**ZEAMMB73_Zm00001d035095 (Calmodulin) in Zea mays [B6T4U8]**

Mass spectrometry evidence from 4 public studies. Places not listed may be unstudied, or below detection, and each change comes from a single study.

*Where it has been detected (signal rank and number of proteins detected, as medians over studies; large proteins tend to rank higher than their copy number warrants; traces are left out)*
  leaf  rank 630 of 1500 (1 study)
  root  rank 530 of 960 (1 study)

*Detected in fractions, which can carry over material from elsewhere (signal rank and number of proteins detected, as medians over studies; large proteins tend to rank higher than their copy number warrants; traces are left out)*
  root, soluble fraction  rank 190 of 1100 (1 study)
  leaf, depleted of abundant proteins  rank 320 of 2100 (1 study)

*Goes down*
  PEG osmotic stress vs control in sensitive line, in leaves of popcorn maize seedlings of the osmotic-sensitive inbred line 1877-3: 1.9x (n=3)